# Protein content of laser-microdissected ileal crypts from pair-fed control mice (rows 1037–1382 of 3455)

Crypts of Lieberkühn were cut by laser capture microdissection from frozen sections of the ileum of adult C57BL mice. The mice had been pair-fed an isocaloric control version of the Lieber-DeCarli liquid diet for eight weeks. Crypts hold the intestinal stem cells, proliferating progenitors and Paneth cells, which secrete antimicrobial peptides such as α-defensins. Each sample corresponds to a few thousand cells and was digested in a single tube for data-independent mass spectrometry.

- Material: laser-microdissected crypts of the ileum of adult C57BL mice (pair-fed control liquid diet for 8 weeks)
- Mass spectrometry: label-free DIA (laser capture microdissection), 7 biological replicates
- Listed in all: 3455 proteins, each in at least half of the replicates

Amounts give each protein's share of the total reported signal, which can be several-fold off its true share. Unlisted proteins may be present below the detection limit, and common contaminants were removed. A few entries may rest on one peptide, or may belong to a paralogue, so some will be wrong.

Skt (Sickle tail protein): 100 ppm; Strn (Striatin): 100 ppm; Ankrd17 (Ankyrin repeat domain-containing protein 17): 100 ppm; Tapbpl (Tapasin-related protein): 100 ppm; Dock1 (Dedicator of cytokinesis protein 1): 100 ppm; Sgcd (Delta-sarcoglycan): 100 ppm; Gfpt2 (Glutamine--fructose-6-phosphate aminotransferase [isomerizing] 2): 100 ppm; Mgat4c (Alpha-1,3-mannosyl-glycoprotein 4-beta-N-acetylglucosaminyltransferase C): 100 ppm; Entpd1 (Ectonucleoside triphosphate diphosphohydrolase 1): 100 ppm; Rcc1 (Regulator of chromosome condensation): 100 ppm; Mki67 (Proliferation marker protein Ki-67): 100 ppm; Ddx54 (ATP-dependent RNA helicase DDX54): 100 ppm; Cgn (Cingulin): 100 ppm.
Tbc1d15 (TBC1 domain family member 15): 100 ppm; Mgst1 (Microsomal glutathione S-transferase 1): 100 ppm; Msh6 (DNA mismatch repair protein Msh6): 100 ppm; Napa (Alpha-soluble NSF attachment protein): 100 ppm; Stx8 (Syntaxin-8): 100 ppm; Hsph1 (Heat shock protein 105 kDa): 100 ppm; Misp (Mitotic interactor and substrate of PLK1): 100 ppm; Yme1l1 (ATP-dependent zinc metalloprotease YME1L1): 100 ppm; Son (Protein SON): 100 ppm; Emc6 (ER membrane protein complex subunit 6): 100 ppm; Hp1bp3 (Heterochromatin protein 1-binding protein 3): 100 ppm; Dpep1 (Dipeptidase 1): 100 ppm; Lcp1 (Plastin-2): 100 ppm.
Micu2 (Calcium uptake protein 2, mitochondrial): 100 ppm; Slc25a13 (Electrogenic aspartate/glutamate antiporter SLC25A13, mitochondrial): 100 ppm; C1galt1c1 (C1GALT1-specific chaperone 1): 100 ppm; Nccrp1 (F-box only protein 50): 100 ppm; Slc29a1 (Equilibrative nucleoside transporter 1): 100 ppm; Zdhhc13 (Palmitoyltransferase ZDHHC13): 100 ppm; Idh3a (Isocitrate dehydrogenase [NAD] subunit alpha, mitochondrial): 100 ppm; Rbm14 (RNA-binding protein 14): 100 ppm; P01631 (Ig kappa chain V-II region 26-10): 100 ppm; Svip (Small VCP/p97-interacting protein): 100 ppm, seen in 5 of 7; Rpl5 (Large ribosomal subunit protein uL18): 100 ppm; Elob (Elongin-B): 100 ppm; Snrpd1 (Small nuclear ribonucleoprotein Sm D1): 100 ppm.
Ndufs8 (NADH dehydrogenase [ubiquinone] iron-sulfur protein 8, mitochondrial): 100 ppm, seen in 6 of 7; Dag1 (Dystroglycan 1): 100 ppm; Hspe1 (10 kDa heat shock protein, mitochondrial): 100 ppm; Pcbp2 (Poly(rC)-binding protein 2): 100 ppm; Asph (Aspartyl/asparaginyl beta-hydroxylase): 100 ppm; Sin3a (Paired amphipathic helix protein Sin3a): 100 ppm; Uqcrc1 (Cytochrome b-c1 complex subunit 1, mitochondrial): 100 ppm; Eci1 (Enoyl-CoA delta isomerase 1, mitochondrial): 100 ppm; Csnk2a1 (Casein kinase II subunit alpha): 100 ppm; Faah (Fatty-acid amide hydrolase 1): 100 ppm; Calu (Calumenin): 100 ppm; Polr2c (DNA-directed RNA polymerase II subunit RPB3): 100 ppm; Trip12 (E3 ubiquitin-protein ligase TRIP12): 100 ppm.
Mapk3 (Mitogen-activated protein kinase 3): 100 ppm; Pes1 (Pescadillo homolog): 100 ppm; Rab27b (Ras-related protein Rab-27B): 100 ppm; Stat1 (Signal transducer and activator of transcription 1): 99 ppm; Atp2c1 (Calcium-transporting ATPase type 2C member 1): 99 ppm; Ggt5 (Glutathione hydrolase 5 proenzyme): 99 ppm; Dnajc7 (DnaJ homolog subfamily C member 7): 99 ppm, seen in 6 of 7; Mia3 (Transport and Golgi organization protein 1 homolog): 99 ppm; Add1 (Alpha-adducin): 99 ppm; Agk (Acylglycerol kinase, mitochondrial): 99 ppm; Tap1 (Antigen peptide transporter 1): 99 ppm; Psmd2 (26S proteasome non-ATPase regulatory subunit 2): 99 ppm; Selenbp1 (Methanethiol oxidase): 99 ppm.
Gng10 (Guanine nucleotide-binding protein G(I)/G(S)/G(O) subunit gamma-10): 99 ppm; Cyp4f14 (Leukotriene-B4 omega-hydroxylase 3): 99 ppm; Rhot1 (Mitochondrial Rho GTPase 1): 98 ppm; Psmb6 (Proteasome subunit beta type-6): 98 ppm; Fam3b (Protein FAM3B): 98 ppm; Myo18a (Unconventional myosin-XVIIIa): 98 ppm; Gng2 (Guanine nucleotide-binding protein G(I)/G(S)/G(O) subunit gamma-2): 98 ppm; Itgb2 (Integrin beta-2): 98 ppm; Scamp3 (Secretory carrier-associated membrane protein 3): 98 ppm; Nop2 (28S rRNA (cytosine-C(5))-methyltransferase): 98 ppm; Eif4g1 (Eukaryotic translation initiation factor 4 gamma 1): 98 ppm; Tut7 (Terminal uridylyltransferase 7): 98 ppm, seen in 6 of 7; Mst1r (Macrophage-stimulating protein receptor): 98 ppm.
Tra2b (Transformer-2 protein homolog beta): 98 ppm; B4galt5 (Beta-1,4-galactosyltransferase 5): 98 ppm; Mcm5 (DNA replication licensing factor MCM5): 98 ppm; Lrp1 (Prolow-density lipoprotein receptor-related protein 1): 98 ppm; Prdx6 (Peroxiredoxin-6): 97 ppm; Coq4 (Ubiquinone biosynthesis protein COQ4 homolog, mitochondrial): 97 ppm; S100a6 (Protein S100-A6): 97 ppm; Ssbp1 (Single-stranded DNA-binding protein, mitochondrial): 97 ppm, seen in 5 of 7; Cyba (Cytochrome b-245 light chain): 97 ppm; Afdn (Afadin): 97 ppm, seen in 6 of 7; Sec23ip (SEC23-interacting protein): 97 ppm; Serpinb6 (Serpin B6): 97 ppm; Atp5pf (ATP synthase peripheral stalk subunit F6, mitochondrial): 96 ppm.
Uggt1 (UDP-glucose:glycoprotein glucosyltransferase 1): 96 ppm; Abcg2 (Broad substrate specificity ATP-binding cassette transporter ABCG2): 96 ppm; Ldlr (Low-density lipoprotein receptor): 96 ppm; Nup107 (Nuclear pore complex protein Nup107): 95 ppm; Arpc1b (Actin-related protein 2/3 complex subunit 1B): 95 ppm; Fxr1 (RNA-binding protein FXR1): 95 ppm, seen in 6 of 7; Ppp1r1b (Protein phosphatase 1 regulatory subunit 1B): 95 ppm; Mgat2 (Alpha-1,6-mannosyl-glycoprotein 2-beta-N-acetylglucosaminyltransferase): 95 ppm; Nup93 (Nuclear pore complex protein Nup93): 95 ppm; Eml4 (Echinoderm microtubule-associated protein-like 4): 95 ppm; Qars1 (Glutamine--tRNA ligase): 95 ppm; Olfm4 (Olfactomedin-4): 95 ppm; Itga1 (Integrin alpha-1): 94 ppm.
Atxn2l (Ataxin-2-like protein): 94 ppm, seen in 5 of 7; Snap29 (Synaptosomal-associated protein 29): 94 ppm; B4galt1 (Beta-1,4-galactosyltransferase 1): 94 ppm; Mylk3/Mylk4/Mylk2 (Myosin light chain kinase 3): 94 ppm; Tln2 (Talin-2): 94 ppm; Capn1 (Calpain-1 catalytic subunit): 93 ppm; Rab9a (Ras-related protein Rab-9A): 93 ppm; Rps18 (Small ribosomal subunit protein uS13): 93 ppm; Capn2 (Calpain-2 catalytic subunit): 93 ppm; Ano10 (Anoctamin-10): 93 ppm; Casp1 (Caspase-1): 93 ppm; Vwa8 (von Willebrand factor A domain-containing protein 8): 93 ppm; Ptrh2 (Peptidyl-tRNA hydrolase 2, mitochondrial): 93 ppm.
Nasp (Nuclear autoantigenic sperm protein): 93 ppm; Hnrnpa1 (Heterogeneous nuclear ribonucleoprotein A1): 92 ppm; Praf2 (PRA1 family protein 2): 92 ppm; Copz1 (Coatomer subunit zeta-1): 92 ppm; Acaa1a (3-ketoacyl-CoA thiolase A, peroxisomal): 92 ppm; Gucy2c (Guanylyl cyclase C): 92 ppm; Rnh1 (Ribonuclease inhibitor): 92 ppm; Gnao1 (Guanine nucleotide-binding protein G(o) subunit alpha): 92 ppm; Fam3c (Protein FAM3C): 92 ppm; Coro1c (Coronin-1C): 92 ppm; Noc4l (Nucleolar complex protein 4 homolog): 92 ppm; Gcc2 (GRIP and coiled-coil domain-containing protein 2): 92 ppm; Srrt (Serrate RNA effector molecule homolog): 91 ppm.
Nedd4l (E3 ubiquitin-protein ligase NEDD4-like): 91 ppm; Ndufa10 (NADH dehydrogenase [ubiquinone] 1 alpha subcomplex subunit 10, mitochondrial): 91 ppm; Lamp1 (Lysosome-associated membrane glycoprotein 1): 91 ppm; Ndrg3 (Protein NDRG3): 91 ppm; Itgav (Integrin alpha-V): 91 ppm; Clptm1 (Putative lipid scramblase CLPTM1): 91 ppm; Nucb2 (Nucleobindin-2): 90 ppm; Dab2ip (Disabled homolog 2-interacting protein): 90 ppm; Elapor1 (Endosome/lysosome-associated apoptosis and autophagy regulator 1): 90 ppm; Dnajc11 (DnaJ homolog subfamily C member 11): 90 ppm; Ap3b1 (AP-3 complex subunit beta-1): 90 ppm; Dlg1 (Disks large homolog 1): 90 ppm; Snd1 (Staphylococcal nuclease domain-containing protein 1): 90 ppm.
Nat10 (RNA cytidine acetyltransferase): 90 ppm; Apob (Apolipoprotein B-100): 90 ppm; Ppib (Peptidyl-prolyl cis-trans isomerase B): 89 ppm; Gpaa1 (GPI-anchor transamidase component GPAA1): 89 ppm; Glod5 (Glyoxalase domain-containing protein 5): 89 ppm; Tns1 (Tensin-1): 89 ppm; Mapk1 (Mitogen-activated protein kinase 1): 89 ppm; Thoc2 (THO complex subunit 2): 89 ppm; Clic1 (Chloride intracellular channel protein 1): 89 ppm; Marf1 (Meiosis regulator and mRNA stability factor 1): 89 ppm; Serbp1 (SERPINE1 mRNA-binding protein 1): 89 ppm; Vmp1 (Vacuole membrane protein 1): 89 ppm, seen in 5 of 7; Ufsp2 (Ufm1-specific protease 2): 89 ppm.
Slc27a4 (Long-chain fatty acid transport protein 4): 88 ppm; Dars1 (Aspartate--tRNA ligase, cytoplasmic): 88 ppm; Sh3glb1 (Endophilin-B1): 88 ppm; Yipf4 (Protein YIPF4): 88 ppm; Smim20 (Small integral membrane protein 20): 88 ppm, seen in 6 of 7; Sptlc1 (Serine palmitoyltransferase 1): 88 ppm; Rhot2 (Mitochondrial Rho GTPase 2): 88 ppm; Gnaq (Guanine nucleotide-binding protein G(q) subunit alpha): 88 ppm; Tmem65 (Transmembrane protein 65): 88 ppm; Marcks (Myristoylated alanine-rich C-kinase substrate): 88 ppm; Gpx2 (Glutathione peroxidase 2): 88 ppm; Csrp1 (Cysteine and glycine-rich protein 1): 88 ppm; Zc3h11a (Zinc finger CCCH domain-containing protein 11A): 88 ppm, seen in 6 of 7.
St14 (Suppressor of tumorigenicity 14 protein homolog): 88 ppm; Capzb (F-actin-capping protein subunit beta): 88 ppm; Prpf6 (Pre-mRNA-processing factor 6): 87 ppm; Kdsr (3-ketodihydrosphingosine reductase): 87 ppm, seen in 6 of 7; Ugt1a1 (UDP-glucuronosyltransferase 1A1): 87 ppm; Alcam (CD166 antigen): 87 ppm; Ubxn4 (UBX domain-containing protein 4): 87 ppm; Cystm1 (Cysteine-rich and transmembrane domain-containing protein 1): 87 ppm; Ano6 (Anoctamin-6): 87 ppm; U2surp (U2 snRNP-associated SURP motif-containing protein): 87 ppm; Ddx17 (Probable ATP-dependent RNA helicase DDX17): 87 ppm; Psmd8 (26S proteasome non-ATPase regulatory subunit 8): 87 ppm; Surf1 (Surfeit locus protein 1): 87 ppm.
Cdh13 (Cadherin-13): 87 ppm; Serpinh1 (Serpin H1): 87 ppm; Tbcd (Tubulin-specific chaperone D): 86 ppm; Gart (Trifunctional purine biosynthetic protein adenosine-3): 86 ppm, seen in 6 of 7; Rnf213 (E3 ubiquitin-protein ligase RNF213): 86 ppm; Nono (Non-POU domain-containing octamer-binding protein): 86 ppm, seen in 5 of 7; Erbin (Erbin): 86 ppm; Myof (Myoferlin): 86 ppm; Apool (MICOS complex subunit Mic27): 86 ppm; Las1l (Ribosomal biogenesis protein LAS1L): 86 ppm; Aaas (Aladin): 86 ppm; Impa1 (Inositol monophosphatase 1): 86 ppm; Snx7 (Sorting nexin-7): 86 ppm.
Tardbp (TAR DNA-binding protein 43): 86 ppm; Ei24 (Etoposide-induced protein 2.4): 85 ppm; Capns1 (Calpain small subunit 1): 85 ppm; Ddx39b (Spliceosome RNA helicase Ddx39b): 85 ppm; Slc27a2 (Long-chain fatty acid transport protein 2): 85 ppm; Dhrs4 (Dehydrogenase/reductase SDR family member 4): 85 ppm; Rrp1b (Ribosomal RNA processing protein 1 homolog B): 85 ppm, seen in 5 of 7; Nherf1 (Na(+)/H(+) exchange regulatory cofactor NHE-RF1): 85 ppm; Psmd3 (26S proteasome non-ATPase regulatory subunit 3): 85 ppm; Cds1 (Phosphatidate cytidylyltransferase 1): 85 ppm; Abcd1 (ATP-binding cassette sub-family D member 1): 85 ppm; Suclg2 (Succinate--CoA ligase [GDP-forming] subunit beta, mitochondrial): 85 ppm; Lamb2 (Laminin subunit beta-2): 84 ppm.
Hkdc1 (Hexokinase HKDC1): 84 ppm; Eif3d (Eukaryotic translation initiation factor 3 subunit D): 84 ppm; Timm23 (Mitochondrial import inner membrane translocase subunit Tim23): 84 ppm; Add3 (Gamma-adducin): 84 ppm; Plin3 (Perilipin-3): 84 ppm; Rab4a (Ras-related protein Rab-4A): 84 ppm; Hmcn2 (Hemicentin-2): 84 ppm; H2-DMa (Class II histocompatibility antigen, M alpha chain): 84 ppm; Vamp7 (Vesicle-associated membrane protein 7): 84 ppm; Eif4b (Eukaryotic translation initiation factor 4B): 84 ppm; Vta1 (Vacuolar protein sorting-associated protein VTA1 homolog): 84 ppm; Stag2 (Cohesin subunit SA-2): 84 ppm; Ppa1 (Inorganic pyrophosphatase): 84 ppm.
Psmb10 (Proteasome subunit beta type-10): 83 ppm; Nlrp6 (NACHT, LRR and PYD domains-containing protein 6): 83 ppm; Kiaa0319l (Dyslexia-associated protein KIAA0319-like protein): 83 ppm; Aars1 (Alanine--tRNA ligase, cytoplasmic): 83 ppm; Acsl3 (Fatty acid CoA ligase Acsl3): 83 ppm; Lrba (Lipopolysaccharide-responsive and beige-like anchor protein): 83 ppm; Zg16 (Zymogen granule membrane protein 16): 83 ppm; Tmx2 (Thioredoxin-related transmembrane protein 2): 83 ppm; Nol11 (Nucleolar protein 11): 83 ppm; Cldn15 (Claudin-15): 83 ppm; Ap1g1 (AP-1 complex subunit gamma-1): 82 ppm; Has1 (Hyaluronan synthase 1): 82 ppm; Icam1 (Intercellular adhesion molecule 1): 82 ppm.
Sec61g (Protein transport protein Sec61 subunit gamma): 82 ppm; Stx4 (Syntaxin-4): 82 ppm, seen in 6 of 7; Endod1 (Endonuclease domain-containing 1 protein): 82 ppm; Tes (Testin): 82 ppm; Nup133 (Nuclear pore complex protein Nup133): 82 ppm; Aldh1l1 (Cytosolic 10-formyltetrahydrofolate dehydrogenase): 82 ppm; Rcc2 (Protein RCC2): 82 ppm; Gmps (GMP synthase [glutamine-hydrolyzing]): 82 ppm; G3bp1 (Ras GTPase-activating protein-binding protein 1): 82 ppm; Atad2 (ATPase family AAA domain-containing protein 2): 82 ppm; Sgpl1 (Sphingosine-1-phosphate lyase 1): 81 ppm; Dnaja3 (DnaJ homolog subfamily A member 3, mitochondrial): 81 ppm; Fam20b (Glycosaminoglycan xylosylkinase): 81 ppm.
Rad50 (DNA repair protein RAD50): 81 ppm; Prmt1 (Protein arginine N-methyltransferase 1): 81 ppm; Dpp4 (Dipeptidyl peptidase 4): 81 ppm; Dnm1l (Dynamin-1-like protein): 81 ppm; Psma3 (Proteasome subunit alpha type-3): 81 ppm; Msra (Mitochondrial peptide methionine sulfoxide reductase): 81 ppm; Bzw1 (eIF5-mimic protein 2): 81 ppm; Gak (Cyclin-G-associated kinase): 81 ppm; Pabpc1 (Polyadenylate-binding protein 1): 81 ppm; Lasp1 (LIM and SH3 domain protein 1): 81 ppm; Lpcat2 (Lysophosphatidylcholine acyltransferase 2): 81 ppm; Tmem254 (Transmembrane protein 254): 80 ppm; Ddrgk1 (DDRGK domain-containing protein 1): 80 ppm.
Lemd2 (LEM domain-containing protein 2): 80 ppm; Prkag1 (5'-AMP-activated protein kinase subunit gamma-1): 80 ppm; Ppp2cb/Ppp2ca (Serine/threonine-protein phosphatase 2A catalytic subunit beta isoform): 80 ppm; Itga9 (Integrin alpha-9): 80 ppm; Tmem135 (Transmembrane protein 135): 80 ppm, seen in 5 of 7; Ik (Protein Red): 80 ppm; Cct5 (T-complex protein 1 subunit epsilon): 80 ppm; Myh3 (Myosin-3): 80 ppm, seen in 4 of 7; Septin9 (Septin-9): 80 ppm; Golga5 (Golgin subfamily A member 5): 80 ppm; Dync1i2 (Cytoplasmic dynein 1 intermediate chain 2): 80 ppm, seen in 6 of 7; Alg9 (Alpha-1,2-mannosyltransferase ALG9): 79 ppm; Itpr3 (Inositol 1,4,5-trisphosphate-gated calcium channel ITPR3): 79 ppm.
Nup50 (Nuclear pore complex protein Nup50): 79 ppm; Mrps30 (Large ribosomal subunit protein mL65): 79 ppm, seen in 5 of 7; Cct2 (T-complex protein 1 subunit beta): 79 ppm; Cgref1 (Cell growth regulator with EF hand domain protein 1): 79 ppm, seen in 6 of 7; Dld (Dihydrolipoyl dehydrogenase, mitochondrial): 79 ppm; Far2 (Fatty acyl-CoA reductase 2): 79 ppm; Ak2 (Adenylate kinase 2, mitochondrial): 79 ppm; Psmd5 (26S proteasome non-ATPase regulatory subunit 5): 79 ppm; Kpna1 (Importin subunit alpha-5): 79 ppm, seen in 6 of 7; Tapt1 (Transmembrane anterior posterior transformation protein 1): 79 ppm; Rfc2 (Replication factor C subunit 2): 79 ppm; Nacc1 (Nucleus accumbens-associated protein 1): 79 ppm, seen in 6 of 7; Cdhr2 (Cadherin-related family member 2): 78 ppm.
Lnpep (Leucyl-cystinyl aminopeptidase): 78 ppm; Lman2l (VIP36-like protein): 78 ppm; Pds5a (Sister chromatid cohesion protein PDS5 homolog A): 78 ppm; Pfkp (ATP-dependent 6-phosphofructokinase, platelet type): 78 ppm; Erap1 (Endoplasmic reticulum aminopeptidase 1): 78 ppm, seen in 6 of 7; Pigu (GPI-anchor transamidase component PIGU): 78 ppm; Ogfod3 (2-oxoglutarate and iron-dependent oxygenase domain-containing protein 3): 78 ppm; S100a14 (Protein S100-A14): 78 ppm; Mars1 (Methionine--tRNA ligase, cytoplasmic): 78 ppm; Nap1l1 (Nucleosome assembly protein 1-like 1): 78 ppm; Cdk5rap3 (CDK5 regulatory subunit-associated protein 3): 78 ppm; Nectin2 (Nectin-2): 77 ppm; Actr3 (Actin-related protein 3): 77 ppm.
Gnl3 (Guanine nucleotide-binding protein-like 3): 77 ppm; Mbd2 (Methyl-CpG-binding domain protein 2): 77 ppm; Cttn (Src substrate cortactin): 77 ppm; Bag6 (Large proline-rich protein BAG6): 77 ppm; Snw1 (SNW domain-containing protein 1): 77 ppm, seen in 6 of 7; Ctr9 (RNA polymerase-associated protein CTR9 homolog): 77 ppm; Lrrc47 (Leucine-rich repeat-containing protein 47): 77 ppm; Igf2r (Cation-independent mannose-6-phosphate receptor): 77 ppm; Prp4k (Serine/threonine-protein kinase PRP4 homolog): 77 ppm; Nars1 (Asparagine--tRNA ligase, cytoplasmic): 77 ppm; Ddx20 (Probable ATP-dependent RNA helicase DDX20): 77 ppm; Dync1li1 (Cytoplasmic dynein 1 light intermediate chain 1): 77 ppm; Txnrd1 (Thioredoxin reductase 1, cytoplasmic): 77 ppm.
Rab27a (Ras-related protein Rab-27A): 77 ppm; Cyb5r1 (NADH-cytochrome b5 reductase 1): 77 ppm; Rab3gap1 (Rab3 GTPase-activating protein catalytic subunit): 77 ppm, seen in 6 of 7; Pds5b (Sister chromatid cohesion protein PDS5 homolog B): 76 ppm; Ubac2 (Ubiquitin-associated domain-containing protein 2): 76 ppm, seen in 5 of 7; Imp3 (U3 small nucleolar ribonucleoprotein protein IMP3): 76 ppm; Sec31a (Protein transport protein Sec31A): 76 ppm; Tbl2 (Transducin beta-like protein 2): 76 ppm; Smc4 (Structural maintenance of chromosomes protein 4): 76 ppm; Sltm (SAFB-like transcription modulator): 76 ppm, seen in 6 of 7; Camk2d (Calcium/calmodulin-dependent protein kinase type II subunit delta): 76 ppm; Vps13a (Intermembrane lipid transfer protein VPS13A): 76 ppm; Ddx18 (ATP-dependent RNA helicase DDX18): 76 ppm.
Ndufb6 (NADH dehydrogenase [ubiquinone] 1 beta subcomplex subunit 6): 76 ppm; Sel1l (Protein sel-1 homolog 1): 76 ppm; Cndp2 (Cytosolic non-specific dipeptidase): 76 ppm; Afg2b (ATPase family gene 2 protein homolog B): 76 ppm, seen in 6 of 7; Pfas (Phosphoribosylformylglycinamidine synthase): 76 ppm; Dhodh (Dihydroorotate dehydrogenase (quinone), mitochondrial): 76 ppm; Naalad2 (N-acetylated-alpha-linked acidic dipeptidase 2): 75 ppm; Slc33a1 (Acetyl-coenzyme A transporter 1): 75 ppm; Engase (Cytosolic endo-beta-N-acetylglucosaminidase): 75 ppm; Hadh (Hydroxyacyl-coenzyme A dehydrogenase, mitochondrial): 75 ppm; Tpd52l2 (Tumor protein D54): 75 ppm; Hpcal1 (Hippocalcin-like protein 1): 75 ppm; Mcfd2 (Multiple coagulation factor deficiency protein 2 homolog): 75 ppm.
Atp6v0d1 (V-type proton ATPase subunit d 1): 75 ppm; Timm21 (Mitochondrial import inner membrane translocase subunit Tim21): 75 ppm; Ndufs1 (NADH-ubiquinone oxidoreductase 75 kDa subunit, mitochondrial): 75 ppm; Golga2 (Golgin subfamily A member 2): 75 ppm; Fmo5 (Flavin-containing monooxygenase 5): 75 ppm; Nsun2 (RNA cytosine C(5)-methyltransferase NSUN2): 75 ppm; Dpm1 (Dolichol-phosphate mannosyltransferase subunit 1): 75 ppm; Afg3l1 (Mitochondrial inner membrane m-AAA protease component AFG3L1): 75 ppm, seen in 6 of 7.